# Trypanosoma cruzi TCDM_08229 Eukaryotic translation initiation factor 3 subunit a

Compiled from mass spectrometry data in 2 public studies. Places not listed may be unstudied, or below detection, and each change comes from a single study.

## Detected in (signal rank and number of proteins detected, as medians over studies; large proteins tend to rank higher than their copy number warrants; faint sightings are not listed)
- cultured cells  #230 of 3400 (2 studies, 150 to 310)
- cultured cells (Trypanosoma cruzi with Rattus norvegicus)  #580 of 3100 (1 study)

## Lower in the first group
- Trypanosoma cruzi Sylvio X10 metacyclic trypomastigotes purified from culture vs Trypanosoma cruzi Sylvio X10 epimastigotes from axenic culture | metacyclic trypomastigotes vs epimastigotes | 1.8× (n=4)
- Trypanosoma cruzi Sylvio X10 amastigotes purified from infected H9-C2 cardiomyocyte cultures vs Trypanosoma cruzi Sylvio X10 epimastigotes from axenic culture | amastigotes vs epimastigotes | 2.8× (n=4)